== Spc25 (Kinetochore protein SPC25), Cricetulus griseus [G3GU82] ==

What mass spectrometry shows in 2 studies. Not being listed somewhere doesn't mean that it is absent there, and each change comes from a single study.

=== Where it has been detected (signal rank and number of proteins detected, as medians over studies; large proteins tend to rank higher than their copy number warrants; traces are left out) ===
- CHO-K1 cells; #2300 of 5000 (2 studies, 2200 to 2400)
- CHO-K1GS cells; #3200 of 4700 (1 study)

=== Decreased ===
- stationary phase (168 h) vs exponential growth phase (96 h) — non-antibody-producing CHO-K1GS cells grown in shake-flask culture — 2.4x (n=4)